== Crystallin gamma EM2-8 (crygm2d8) in Danio rerio [Q6DGX6] ==

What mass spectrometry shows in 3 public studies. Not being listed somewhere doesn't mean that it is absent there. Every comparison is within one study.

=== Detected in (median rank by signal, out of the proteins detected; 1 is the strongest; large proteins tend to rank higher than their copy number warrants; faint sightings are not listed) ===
larva  no. 850 of 1300 (1 study)

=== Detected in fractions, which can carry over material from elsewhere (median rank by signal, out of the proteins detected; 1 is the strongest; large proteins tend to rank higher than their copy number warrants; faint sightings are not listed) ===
lens, nucleus  no. 38 of 1500 (1 study)

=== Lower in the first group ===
deyolked whole zebrafish larvae; eif2b3 knockout vs wild type: 5x (n=3)

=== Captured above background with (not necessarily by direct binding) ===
BONCAT (DBCO-agarose click) pull-downs from whole zebrafish larvae; AHA-labeled (4 mM, 48 h) vs unlabeled control: 3.7x (n=3)

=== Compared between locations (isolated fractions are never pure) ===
lens of adult wild-type AB zebrafish; lens nucleus vs lens cortex: 74x higher (n=3)